## PADG_03095, Thioredoxin domain-containing protein, Paracoccidioides brasiliensis

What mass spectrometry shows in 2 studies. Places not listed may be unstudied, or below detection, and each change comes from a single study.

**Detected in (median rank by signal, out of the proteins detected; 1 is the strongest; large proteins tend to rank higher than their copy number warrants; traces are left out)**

yeast cells [rank 4 of 1200 (1 study)]
cultured cells [rank 9 of 1800 (1 study)]

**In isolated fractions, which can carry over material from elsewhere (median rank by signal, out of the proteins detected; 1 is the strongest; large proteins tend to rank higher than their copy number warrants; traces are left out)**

cultured cells, extracellular vesicles [rank 56 of 660 (1 study)]